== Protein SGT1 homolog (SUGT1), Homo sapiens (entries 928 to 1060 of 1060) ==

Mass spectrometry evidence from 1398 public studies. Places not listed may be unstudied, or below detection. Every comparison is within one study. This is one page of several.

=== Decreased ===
• H9 human embryonic stem cells differentiating into induced neurons by NGN2 induction; day 12 vs day 0 of neuronal differentiation: 1.4x (n=2)
• human iPSC-derived cardiomyocytes; day 60 vs day 5 of maturation, cTnC D65A mutant: 1.9x (n=3)
• human induced pluripotent stem cells differentiated into keratinocytes in culture; day 17 of differentiation vs day 0: 2.1x (n=5)
• human NGN3-inducible iPSC-derived neurons (NGN3m line) differentiated in culture; day 5 vs day 0 of doxycycline-induced NGN3 differentiation: 1.8x (n=3)
• human NGN3-inducible iPSC-derived neurons (NGN3m line) differentiated in culture; day 5 vs day 3 of doxycycline-induced NGN3 differentiation: 2.3x (n=3)
• human Ff-I01 iPSCs differentiated into hepatocyte-like cells in 2D culture; day 4 of differentiation vs day 0 iPSCs: 1.5x (n=2)
• human Ff-I01 iPSCs differentiated into hepatocyte-like cells in 2D culture; day 7 of differentiation vs day 0 iPSCs: 2.7x (n=3)
• human Ff-I01 iPSCs differentiated into hepatocyte-like cells in 2D culture; day 9 of differentiation vs day 0 iPSCs: 2.1x (n=3)
• human Ff-I01 iPSCs differentiated into hepatocyte-like cells in 2D culture; day 11 of differentiation vs day 0 iPSCs: 3x (n=3); this study has 3 more such comparisons
• human LNCaP prostate cancer cells vs human RWPE-1 benign prostate epithelial cells; LNCaP prostate cancer cells vs benign RWPE-1 cells, both in MEM: 5.1x (n=3)
• human LUHMES cells differentiated towards neurons in culture; day 15 of differentiation vs day 0, wild type: 1.6x (n=3)
• surgically resected lung tissue from lung adenocarcinoma patients; lung adenocarcinoma vs matched adjacent normal lung: 2x (n=22)
• human MCF-7 breast cancer cells FACS-sorted from 3D spheroids; co-culture with neural progenitor cells vs spheroids alone: 1.3x (n=4)
• human MCF7 breast cancer cells; tamoxifen-resistant (TAMR) cells with 4-hydroxytamoxifen vs parental cells in normal medium: 1.6x (n=3)
• human MCF7 breast cancer cells; long-term estrogen deprivation vs parental regular medium: 1.7x (n=3)
• human MDA-MB-231 breast cancer cells; palbociclib (7 days) vs DMSO, in serum-containing medium: 1.5x (n=2)
• WHO grade I meningioma tumour tissue from patients; formalin-fixed paraffin-embedded vs fresh frozen preservation: 1.8x (n=8)
• human PaTu-8902 pancreatic cancer cells; 500 nM brequinar (7 days) vs DMSO: 1.4x (n=3)
• human PC3 prostate cancer cells vs human RWPE-1 benign prostate epithelial cells; PC3 prostate cancer cells vs benign RWPE-1 cells, both in MEM: 1.6x (n=3)
• human erythrocytes isolated from peripheral blood vs human circulating reticulocytes isolated from peripheral blood; erythrocytes vs circulating reticulocytes: 4x (n=4)
• human ReNcell neural stem cells differentiated into neurons; day 3 vs day 0 of neuronal induction, 2D culture: 1.4x (n=2)
• human ReNcell neural stem cells differentiated into neurons; day 8 vs day 0 of neuronal induction, 2D culture: 1.5x (n=2)
• human ReNcell neural stem cells differentiated into neurons; day 18 vs day 0 of neuronal induction, 2D culture: 1.6x (n=2)
• human ReNcell neural stem cells differentiated into neurons; day 18 vs day 0 of neuronal induction, 3D culture: 1.4x (n=2)
• human SH-SY5Y neuroblastoma cells; differentiated vs undifferentiated, wild type: 1.8x (n=3)
• human SH-SY5Y neuroblastoma cells; retinoic acid in 10% FBS for 6 days vs undifferentiated: 1.5x (n=3)
• human SH-SY5Y neuroblastoma cells; differentiation for 10 days vs undifferentiated, wild type: 1.6x (n=3)
• human SK-ES-1 Ewing sarcoma cells with doxycycline-inducible EWSR1-FLI1 shRNA; doxycycline-induced EWSR1-FLI1 knockdown vs untreated: 1.6x (n=3)
• patient-derived SU-DIPGXIII diffuse midline glioma cells; FB23-2 (8 µM, 24 h) vs DMSO: 1.6x (n=3)
• human SW1222 colorectal cancer cells; hypoxia vs normoxia, both at pH 7.4: 1.5x (n=3)
• human SW620 colorectal cancer cells; oxaliplatin vs untreated, both with OGT knockdown: 2.1x (n=3)
• PMA-differentiated human THP-1 macrophages vs human THP-1 cells; PMA-differentiated M0 macrophages vs undifferentiated THP-1 monocytes: 2x (n=3)

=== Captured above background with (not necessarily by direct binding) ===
• streptavidin pull-downs from human A2780 ovarian cancer cells expressing mycBirA*; mycBirA*-Rab11a vs mycBirA* alone: 2.4x (n=4)
• streptavidin pull-downs from human A2780 ovarian cancer cells expressing mycBirA*; mycBirA*-Rab25 vs mycBirA* alone: 6x (n=4)
• streptavidin pull-downs of biotinylated proteins from human cells expressing TurboID constructs; TurboID-KCNK3 pull-down vs YFP or empty-vector control: 7x (n=4)
• streptavidin pull-downs of biotinylated proteins from human cells expressing APEX constructs; APEX-KCNK3 pull-down vs YFP or empty-vector control: quantified only in APEX-KCNK3 (n=3)
• streptavidin pull-downs of biotinylated proteins from human cells with doxycycline-inducible TurboID fusions; RAF1 K375M-TurboID vs GFP-TurboID, both in full medium: 7.1x (n=3)
• streptavidin pull-downs of biotinylated proteins from human cells with doxycycline-inducible TurboID fusions; RAF1 K375M-TurboID vs GFP-TurboID, both serum starved for 20 h: 7.2x (n=3)
• streptavidin pull-downs of biotinylated proteins from human cells with doxycycline-inducible TurboID fusions; RAF1 K375M-TurboID vs GFP-TurboID, both amino acid starved for 30 min: 7.9x (n=3)
• streptavidin pull-downs of biotinylated proteins from human cells with doxycycline-inducible TurboID fusions; RAF1 catalytic domain-TurboID vs GFP-TurboID, both in full medium: 3.3x (n=3); this study has 2 more such comparisons
• streptavidin pull-downs of mitochondrial fractions from human cultured cells expressing TurboID (BF) fusions; ATP5A pull-down vs mitochondrial-targeted control, empty vector, DMSO: 6.8x (n=3)
• anti-HA pull-downs from human cultured cells arrested in mitosis with nocodazole and treated with BI-2536; PLK1-3HA pull-down vs control pull-down: 5.4x (n=6)
• streptavidin BioID pull-downs from human HEK293 T-REx Flp-In cells; METTL3-BirA* (C-terminal) pull-down vs BirA* alone: 42x (n=4)
• streptavidin BioID pull-downs from human HEK293 T-REx Flp-In cells; METTL3-BirA* (C-terminal) pull-down vs NLS-BirA*: 250x (n=4)
• streptavidin pull-downs of biotinylated nuclear proteins from human HCT116 cells; RBM42-APEX2 pull-down vs parental control without APEX2, untreated: quantified only in RBM42-APEX2 untreated (n=3)
• streptavidin pull-downs of biotinylated nuclear proteins from human HCT116 cells; RBM42-APEX2 pull-down vs parental control without APEX2, both etoposide-treated: quantified only in RBM42-APEX2 etoposide (n=3)
• streptavidin pull-downs of biotinylated proteins from human HEK293 Flp-In T-REx cells carrying BirA*-FLAG-HDLBP; BirA*-FLAG-HDLBP induced (doxycycline) vs uninduced, both with biotin: quantified only in HDLBP BioID (n=2)
• streptavidin pull-downs of biotinylated proteins from human HEK293 cells; APEX2-CFTR WT pull-down vs non-transfected cells: quantified only in APEX2-CFTR WT (n=3)
• streptavidin pull-downs from human HEK293 cells; BirA*Flag-tLT330 pull-down vs BirA*Flag alone: 2.9x (n=3)
• APEX2 proximity-labelling streptavidin pull-downs from human HEK293 Flp-In T-REx cells; APEX2-ULK1 vs APEX2 alone, both with FIP200 siRNA: 2.6x (n=3)
• anti-FLAG pull-downs from human HEK293T cells treated with MG132; FLAG-PPM1D-C pull-down vs mock control pull-down: 2.9x (n=3)
• anti-FLAG pull-downs from human HEK293T cells; FLAG-SCRIB pull-down vs control pull-down: 710x (n=9)
• human 293T cells expressing APEX2 alone or APEX2-tagged ER exit site components; APEX2-SEC12 vs APEX2 alone, in parental cells: quantified only in PAR SEC12 (n=4)
• human 293T cells expressing APEX2 alone or APEX2-tagged ER exit site components; APEX2-SEC12 vs APEX2 alone, in TECPR2 mutant cells: 3.6x (n=4)
• human 293T cells expressing APEX2 alone or APEX2-tagged ER exit site components; APEX2-SEC24A vs APEX2 alone, in TECPR2 mutant cells: 2.1x (n=4)
• anti-GFP pull-downs from human HEK293T cells transiently expressing split-Venus fragments; FAM134C homodimer pull-down vs Venus fragments alone: 2.5x (n=3)
• streptavidin pull-downs from human HEK293T (Flp-In T-REx 293) cells with tetracycline-induced expression of the biotin ligase BirA*, grown with biotin; PSMC2-BirA* pull-down vs BirA* alone: 12x (n=4)
• pull-downs of SFB-tagged proteins from human HEK293T cells; SFB-FAM134B pull-down vs SFB-empty pull-down, both with non-targeting siRNA: 2x (n=3)
• anti-HA pull-downs from FBXO31-knockout human HEK293T cells expressing HA-FBXO31(ΔF-box, D334N) vs FBXO31-knockout human HEK293T cells without HA-tagged bait, anti-HA pull-downs; HA-FBXO31(ΔF-box, D334N) pull-down vs no-bait control, untreated cells: quantified only in D334N IP (n=3)
• streptavidin pull-downs of biotinylated proteins from SGTA-knockout human HepG2 cells expressing BioID2 fusions; wild-type SGTA-BioID2 vs Myc-BioID2: 2.8x (n=3)
• streptavidin pull-downs of biotinylated proteins from SGTA-knockout human HepG2 cells expressing BioID2 fusions; substrate-binding mutant SGTA-BioID2 vs Myc-BioID2: 2.2x (n=3)
• streptavidin pull-downs of biotinylated proteins from human HMC-1.2 mast cell leukemia cells expressing IRE1α-TurboID vs streptavidin pull-downs of biotinylated proteins from human HMC-1.2 mast cell leukemia cells expressing V5-TurboID; IRE1α-TurboID vs V5-TurboID control, both with DMSO: 4.2x (n=3)
• streptavidin pull-downs of biotinylated proteins from human HMC-1.2 mast cell leukemia cells expressing IRE1α-TurboID vs streptavidin pull-downs of biotinylated proteins from human HMC-1.2 mast cell leukemia cells expressing V5-TurboID; IRE1α-TurboID vs V5-TurboID control, both with tunicamycin: 3.7x (n=3)
• streptavidin pull-downs of biotinylated proteins from human HMC-1.2 mast cell leukemia cells expressing IRE1β-TurboID vs streptavidin pull-downs of biotinylated proteins from human HMC-1.2 mast cell leukemia cells expressing V5-TurboID; IRE1β-TurboID vs V5-TurboID control, both with DMSO: 16x (n=3)
• streptavidin pull-downs of biotinylated proteins from human HMC-1.2 mast cell leukemia cells expressing IRE1β-TurboID vs streptavidin pull-downs of biotinylated proteins from human HMC-1.2 mast cell leukemia cells expressing V5-TurboID; IRE1β-TurboID vs V5-TurboID control, both with tunicamycin: 13x (n=3)
• anti-HA pull-downs from human HT29 colorectal cancer cells with doxycycline-induced transgene; POU5F1B-HA pull-down vs GFP control: 2x (n=3)
• streptavidin pull-downs of biotinylated proteins from human Jurkat T cells; Kv1.3-TurboID fusion pull-down vs non-TurboID control pull-down: quantified only in Kv1.3-TurboID (n=3)
• streptavidin pull-downs of biotin-labelled proteins from MALT1-knockout Jurkat cells reconstituted with UltraID constructs; UltraID-MALT1 wild type vs UltraID-P2A-MALT1 control: 11x (n=3)
• streptavidin pull-downs of biotin-labelled proteins from MALT1-knockout Jurkat cells reconstituted with UltraID constructs; UltraID-MALT1 C464A vs UltraID-P2A-MALT1 control: 11x (n=3)
• streptavidin pull-downs of biotin-labelled proteins from MALT1-knockout Jurkat cells reconstituted with UltraID constructs; UltraID-MALT1 R518A vs UltraID-P2A-MALT1 control: 12x (n=3)
• anti-HA pull-downs from human MCF-10A cells; HA-PEAK3 pull-down vs empty vector pull-down, both with EGF for 5 min: quantified only in PEAK3 EGF (n=3)
• streptavidin pull-downs from human NB4 promyelocytic leukemia cells differentiated with ATRA for 7 days; BirA-KINDLIN3 vs wild type, both with biotin: quantified only in BirA-KINDLIN3 + biotin (n=3)
• GFP-Trap pull-downs from human RPE1 WDR34 knockout cells stably expressing GFP-tagged proteins; GFP-WDR34 wild type pull-down vs GFP alone: 3x (n=2)
• streptavidin pull-downs from human SH-SY5Y cells stably expressing myc-APEX2-CCNF; APEX2-CCNF biotinylation with biotin-phenol vs without biotin-phenol: quantified only in with biotin-phenol (n=3)
• GFP-Trap pull-downs from human U2OS cells with doxycycline-inducible GFP-FAM111 constructs; GFP-FAM111A wild type with doxycycline vs no doxycycline: 5.7x (n=3)
• streptavidin pull-downs from human U2OS Flp-In T-REx cells expressing TurboID fusions, induced with tetracycline for 24 h; TurboID-TAp53γ pull-down vs TurboID alone: 3x (n=3)
• streptavidin pull-downs from human U2OS Flp-In T-REx cells expressing TurboID fusions, induced with tetracycline for 24 h; TurboID-Δ133p53α pull-down vs TurboID alone: 15x (n=3)
• streptavidin pull-downs from human U2OS Flp-In T-REx cells expressing TurboID fusions, induced with tetracycline for 24 h; TurboID-Δ133p53β pull-down vs TurboID alone: 3.4x (n=3)

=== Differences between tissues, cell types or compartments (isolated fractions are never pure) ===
• Homo sapiens CD4+ T cells; nucleus vs cytosol, resting cells: 4.3x lower (n=3)
• Homo sapiens CD4+ T cells; membrane/organelle fraction vs cytosol, resting cells: 1.8x lower (n=3)
• cortical brain tissue of healthy adult humans; isolated cerebral vessels vs bulk cortical tissue: 2.8x lower (n=4)
• Homo sapiens cultured cells; nucleus vs cytoplasm in mock-infected cells: 5.3x lower (n=4)
• conditioned medium of human DiFi colorectal cancer cells; supermeres vs extracellular vesicle pellet, 2D culture: 5.7x higher (n=3)
• Homo sapiens; embryonic stem cells vs foreskin fibroblasts: 2.1x higher (n=3)
• laser-microdissected epithelial cells from human fallopian tube lesions and high-grade serous carcinoma; FOXJ1-positive vs FOXJ1-negative epithelium: 1.8x higher (n=25)
• Homo sapiens; fibroblasts vs embryonic stem cells: 1.8x lower (n=3)
• Homo sapiens; fibroblasts vs iPSCs: 1.3x lower (n=3)
• Homo sapiens; foreskin fibroblasts vs H9 embryonic stem cells: 1.4x lower (n=3)
• Homo sapiens foreskin fibroblasts; nuclear vs cytoplasmic fraction, mock-infected: 4.5x lower (n=3)
• FFPE IDH-wild-type glioblastoma tissue sections; red HAVOC partition vs bulk section: 2.1x lower (n=3)
• Homo sapiens HEK293F cells; nuclear fraction vs cytoplasmic fraction: 5.1x lower (n=4)
• human HEK293T cells expressing cleavable epitope-tagged REEP5; microsomes vs cell lysate: 1.6x lower (n=3)
• human HEK293T cells expressing cleavable epitope-tagged SEC61b; microsomes vs cell lysate: 1.6x lower (n=3)
• Homo sapiens; KURAMOCHI vs OVSAHO cells: 2.4x higher (n=6)
• Homo sapiens; KURAMOCHI vs NIHOVCAR3 cells: 2.2x higher (n=6)
• Homo sapiens; KURAMOCHI vs CAOV3 cells: 2.1x higher (n=6)
• Homo sapiens; liver sinusoidal endothelial cells vs hepatocytes: 3.5x higher (n=3)
• human neural stem cells; nucleus vs whole cell input: 3.9x lower (n=4)
• human neural stem cells; nucleus vs cytosol: 4.7x lower (n=4)
• Homo sapiens; RKO cells vs iPSCs: 1.3x lower (n=3)
• human SW480 colorectal cancer cells; small extracellular vesicles vs cell lysate: 2.5x lower (n=3)
• human SW620 colorectal cancer cells; small extracellular vesicles vs cell lysate: 3.4x lower (n=3)
• human SW620 colorectal cancer cells; small membrane-bound remnants vs cell lysate: 2.5x lower (n=3)
• Homo sapiens trophectoderm stem cells; extracellular vesicles vs whole cell lysate: 2.5x lower (n=6)
• Homo sapiens; type 2 vs type 1 fibres, before training: 1.6x higher (n=5)

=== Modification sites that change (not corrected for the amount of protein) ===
• S281 phosphorylation (Q9Y2Z0): human OVCAR5 ovarian cancer cells; cisplatin for 24 h vs untreated, V5-CT45 cells: quantified only in CT45 cisplatin 24h (n=4)
• S321 phosphorylation (Q9Y2Z0): human cardiac myocytes (HCM) in culture; 10% serum (10 min) vs untreated: 4.9x lower (n=4)
• S321 phosphorylation (Q9Y2Z0): human RPE1 epithelial cells; DYRK1B-SFB overexpression (doxycycline, 36 h) vs DYRK1B control line: 1.9x lower (n=2)
• S331 phosphorylation (Q9Y2Z0): human cardiac myocytes (HCM) in culture; 10% serum (10 min) vs untreated: 2x lower (n=4)
• S331 phosphorylation (Q9Y2Z0): human PANC-1 pancreatic carcinoma cells; vvDD-IL2 vaccinia virus infection vs mock: 1.4x lower (n=4)
• T265 phosphorylation (Q9Y2Z0): human BL-2 Burkitt lymphoma cells; 30 min anti-IgM stimulation vs unstimulated, both with DMSO solvent: 1.9x higher (n=2)
• T265 phosphorylation (Q9Y2Z0): human cardiac myocytes (HCM) in culture; 10% serum (10 min) vs untreated: 8.3x higher (n=4)
• T265 phosphorylation (Q9Y2Z0): human coronary artery endothelial cells in culture; VEGFA (15 min) vs untreated: 5.7x higher (n=4)
• T265 phosphorylation (Q9Y2Z0): human DLD-1 cells; 10% serum (10 min) vs untreated: 2.5x higher (n=4)
• T265 phosphorylation (Q9Y2Z0): human NCI-H358 lung cancer cells; MRTX1257 (24 h) vs DMSO: 1.6x lower (n=4)
• T265 phosphorylation (Q9Y2Z0): human HaCaT cells; 10% serum (10 min) vs untreated: 1.8x higher (n=4)
• T265 phosphorylation (Q9Y2Z0): human HCT116 cells; Salmonella infection (30 min) vs uninfected: 2.7x higher (n=3)
• T265 phosphorylation (Q9Y2Z0): human HCT116 cells; Salmonella infection for 2 h vs 30 min: 1.9x lower (n=3)
• T265 phosphorylation (Q9Y2Z0): human ML-1 cells; 10% serum (10 min) vs untreated: 2x higher (n=4)
• T265 phosphorylation (Q9Y2Z0): human retinal pigment epithelial cells; USP7 inhibitor (2 h) vs untreated: 2.6x higher (n=3)
• T265 phosphorylation (Q9Y2Z0): human retinal pigment epithelial cells; USP7 inhibitor (4 h) vs untreated: 3.1x higher (n=2)
• T265 phosphorylation (Q9Y2Z0): human retinal pigment epithelial cells; okadaic acid vs untreated: 3.3x higher (n=3)
• T265 phosphorylation (Q9Y2Z0): human skin-derived mast cells cultured from skin; SCF (8 min) vs untreated: 4.3x higher (n=3)
• T265 phosphorylation (Q9Y2Z0): human skin-derived mast cells cultured from skin; SCF (30 min) vs untreated: 8.6x higher (n=3)
• T265 phosphorylation (Q9Y2Z0): human skin-derived mast cells cultured from foreskin tissue; SCF (8 min) vs untreated: 4.3x higher (n=3)
• T265 phosphorylation (Q9Y2Z0): human skin-derived mast cells cultured from foreskin tissue; SCF (30 min) vs untreated: 8.6x higher (n=3)
• T265 phosphorylation (Q9Y2Z0): CMAS knockout THP-1 macrophages stimulated with LPS; lipid-tethered Siglec-9 glycopolypeptide vs vehicle, both with LPS for 5 min: 1.8x higher (n=3)
• Y47 phosphotyrosine (Q9Y2Z0): human TMD8 lymphoma cells expressing BTK; pirtobrutinib vs DMSO in wild-type BTK cells: 3.6x lower (n=2)
• Y47 phosphotyrosine (Q9Y2Z0): human TMD8 lymphoma cells expressing BTK; pirtobrutinib vs DMSO in BTK L528W cells: 3.7x lower (n=3)
• Y61 phosphotyrosine (Q9Y2Z0): human TMD8 lymphoma cells expressing BTK; pirtobrutinib vs DMSO in wild-type BTK cells: 1.6x lower (n=2)
• Y61 phosphotyrosine (Q9Y2Z0): human TMD8 lymphoma cells expressing BTK; pirtobrutinib vs DMSO in BTK L528W cells: 2.3x lower (n=3)
• Y95 phosphotyrosine (Q9Y2Z0): human TMD8 lymphoma cells expressing BTK; pirtobrutinib vs DMSO in wild-type BTK cells: 1.8x lower (n=2)
• Y95 phosphotyrosine (Q9Y2Z0): human TMD8 lymphoma cells expressing BTK; pirtobrutinib vs DMSO in BTK L528W cells: 1.8x lower (n=3)